CD226, CD226 antigen in Homo sapiens

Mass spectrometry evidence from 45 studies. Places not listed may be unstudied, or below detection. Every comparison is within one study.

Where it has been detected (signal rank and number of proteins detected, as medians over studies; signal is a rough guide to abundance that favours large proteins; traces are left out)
- cerebral thrombus — rank 230 of 530 (1 study)
- platelets — rank 660 of 3300 (6 studies, 380 to 770)
- blood platelets — rank 600 of 2600 (4 studies, 410 to 1900)
- thrombus — rank 550 of 1200 (1 study)
- occipital artery — rank 1200 of 4200 (1 study)
- CD8+ T cell clones — rank 1100 of 2800 (1 study)
- mural thrombus — rank 1200 of 1700 (1 study)
- blood — rank 2000 of 3400 (1 study)
- T cells — rank 2100 of 3500 (2 studies, 1800 to 2300)
- monocytes — rank 2000 of 3000 (1 study)
- activated CD4+ T cells — rank 2300 of 3400 (1 study)
- CD4+ T cells — rank 3600 of 7700 (2 studies, 2900 to 4400)
- CD8+ CAR-T cells — rank 3300 of 6400 (1 study)
- temporal artery — rank 2900 of 4200 (1 study)
- CD4+ CAR-T cells — rank 3300 of 5100 (1 study)
- memory T cells — rank 3500 of 5500 (1 study)
- Jurkat cells — rank 4400 of 7600 (4 studies, 4200 to 5100)
- SET-2 cells — rank 4000 of 5900 (1 study)

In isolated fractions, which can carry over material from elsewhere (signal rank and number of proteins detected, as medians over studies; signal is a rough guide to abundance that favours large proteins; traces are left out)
- blood plasma, extracellular vesicles — rank 220 of 2500 (3 studies, 110 to 590)
- A3.01 cells, extracellular vesicles — rank 160 of 770 (1 study)
- EBV B lymphoblastoid cells, cell surface — rank 360 of 2700 (1 study)
- blood plasma, depleted of abundant proteins — rank 450 of 3500 (2 studies, 390 to 510)
- platelets, extracellular vesicles — rank 220 of 810 (1 study)
- primary NK cells, extracellular vesicles — rank 410 of 1700 (1 study)

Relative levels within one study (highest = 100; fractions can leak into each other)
- EBV B lymphoblastoid cells cell surface 100, RS4;11 cells cell surface 11

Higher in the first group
- tissue-engineered human veins | reconditioning with whole blood vs decellularized | 1.7× (n=15)

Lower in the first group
- large extracellular vesicles isolated from blood plasma of healthy adults | 7 days storage vs immediate processing, citrate tube | 11× (n=3)

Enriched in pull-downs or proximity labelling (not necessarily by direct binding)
- RNA-binding protein pull-downs from human Jurkat T cells co-incubated with EVs from RBE cells | EV RNA-tagged pull-down vs control, 5 h co-incubation | quantified only in EV RNA 5 h (n=3)

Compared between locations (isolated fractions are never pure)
- Homo sapiens blood plasma | extracellular vesicles vs neat plasma | 2.2× lower (n=2, technical repeats)
- Homo sapiens CD4+ T cells | membrane/organelle fraction vs cytosol, resting cells | 2.7× higher (n=3)
- extracellular vesicles from conditioned medium of human Jurkat cells | 30,000 g pellet vs 10,000 g pellet | 2.3× higher (n=3)
- extracellular vesicles from conditioned medium of human Jurkat cells | 100,000 g pellet vs 10,000 g pellet | 3.4× higher (n=3)
- Homo sapiens cell surface | RS4;11 B-ALL cells vs EBV B lymphoblastoid cells | 8× lower (n=3)

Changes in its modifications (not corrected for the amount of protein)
- S290 phosphorylation (Q15762): washed blood platelets from healthy adult volunteers | CRP-XL (10 µg/ml, 5 min) vs resting | 2.5× higher (n=5)
- Y300 phosphotyrosine (Q15762): washed blood platelets from healthy adult volunteers | CRP-XL (10 µg/ml, 5 min) vs resting | 1.5× lower (n=5)
- Y322 phosphotyrosine (Q15762): washed blood platelets from healthy adult volunteers | CRP-XL (10 µg/ml, 5 min) vs resting | 1.5× lower (n=5)
- Y322 phosphorylation (Q15762): human K562 chronic myeloid leukemia cells and their imatinib-resistant derivative ImR | imatinib-resistant ImR vs parental K562, both drug-free | 4.2× higher (n=4)